Rattus norvegicus Neuronal-specific septin-3 (Septin3) [Q9WU34]

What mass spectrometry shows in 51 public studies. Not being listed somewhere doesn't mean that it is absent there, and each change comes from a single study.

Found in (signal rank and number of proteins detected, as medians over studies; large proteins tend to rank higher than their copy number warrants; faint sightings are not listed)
- lateral septum | no. 250 of 3800 (1 study)
- cerebellum molecular layer | no. 290 of 5100 (1 study)
- neocortex | no. 280 of 3300 (1 study)
- brain | no. 340 of 3200 (9 studies, middle half 310 to 390)
- hippocampus | no. 400 of 4600 (8 studies, middle half 340 to 470)
- cerebellar white matter | no. 430 of 4900 (1 study)
- medial amygdala | no. 440 of 4500 (1 study)
- visual cortex | no. 300 of 1900 (1 study)
- frontal cortex | no. 540 of 5800 (2 studies, 210 to 870)
- nucleus accumbens | no. 590 of 5900 (2 studies, 300 to 890)
- medial prefrontal cortex | no. 540 of 4500 (1 study)
- cortical neurons | no. 490 of 3300 (2 studies, 340 to 640)
- neurointermediate lobe of pituitary | no. 760 of 7000 (1 study)
- trigeminal ganglion | no. 630 of 4800 (1 study)
- cerebral cortex | no. 720 of 3900 (1 study)
- spinal dorsal horn | no. 550 of 1700 (1 study)
- spinal cord | no. 1500 of 5500 (4 studies, 750 to 1900)
- INS-1E cells | no. 2000 of 10000 (1 study)
- oligodendrocyte precursor cells | no. 1500 of 3400 (1 study)
- PC12 cells | no. 2000 of 3600 (3 studies, 1300 to 2100)
- cultured neuronal cells | no. 3000 of 6300 (1 study)
- prostate | no. 2400 of 3900 (1 study)

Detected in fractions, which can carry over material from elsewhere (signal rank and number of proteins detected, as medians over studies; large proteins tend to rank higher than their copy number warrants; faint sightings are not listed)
- hippocampus, synaptoneurosomes | no. 320 of 3800 (1 study)
- striatum, membranes | no. 270 of 2400 (1 study)
- frontal cortex, synaptosomes | no. 570 of 6700 (1 study)
- forebrain, nucleus | no. 230 of 850 (1 study)
- prefrontal cortex, cytosol | no. 260 of 1200 (2 studies)
- hippocampus, synaptosomes | no. 380 of 2100 (1 study)
- prefrontal cortex, synaptosol | no. 250 of 850 (1 study)
- cultured neurons, membranes | no. 430 of 2300 (1 study)
- prefrontal cortex, synaptosomes | no. 480 of 1800 (1 study)
- brain, synaptic vesicles | no. 710 of 3200 (1 study)
- INS-1E cells, cytoplasm | no. 1100 of 6800 (1 study)

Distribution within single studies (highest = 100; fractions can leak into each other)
- brain 100
- fractions of INS-1E cells: cytoplasm 100, whole 38, nucleus 6, membranes 3

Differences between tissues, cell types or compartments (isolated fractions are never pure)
- synaptic vesicle fraction vs synaptosome fraction, in Rattus norvegicus brain: 4.9× lower (n=3)
- brain vs liver, in Rattus norvegicus: 6.1× higher (n=3)
- cytoplasm vs total lysate, in Rattus norvegicus INS-1E cells: 2.1× higher (n=3)
- membrane fraction vs total lysate, in Rattus norvegicus INS-1E cells: 14× lower (n=3)
- nucleus vs total lysate, in Rattus norvegicus INS-1E cells: 6× lower (n=3)
- liver vs brain, in Rattus norvegicus: quantified only in brain (n=8, technical repeats)
- testis vs liver, both fresh frozen, in Rattus norvegicus: 2.1× higher (n=4)